# aat1 – Amino acid transporter 1 in Schizosaccharomyces pombe

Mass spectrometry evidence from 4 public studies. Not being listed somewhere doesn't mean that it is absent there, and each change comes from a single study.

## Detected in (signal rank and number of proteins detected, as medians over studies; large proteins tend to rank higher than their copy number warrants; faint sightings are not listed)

- cultured cells  no. 1500 of 3000 (2 studies, 1100 to 1900)

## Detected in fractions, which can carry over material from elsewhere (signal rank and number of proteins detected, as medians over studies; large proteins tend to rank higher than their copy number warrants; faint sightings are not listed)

- cultured cells, culture medium  no. 640 of 2800 (1 study)

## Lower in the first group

- fission yeast p41-nmt1:slp1 cells grown in EMM | thiamine (6 h, slp1 repression) vs 0 h | 1.6-fold (n=4)
- Schizosaccharomyces pombe whole-cell lysates | phosphate-free medium for 8 h vs before starvation | 4.6-fold
- Schizosaccharomyces pombe whole-cell lysates | phosphate-free medium for 12 h vs before starvation | 6.7-fold
- Schizosaccharomyces pombe whole-cell lysates | phosphate-free medium for 24 h vs before starvation | 10-fold
- culture medium of Schizosaccharomyces pombe cells grown in defined synthetic medium for 12 h | phosphate starvation for 12 h vs phosphate-replete medium | 3.2-fold (n=3)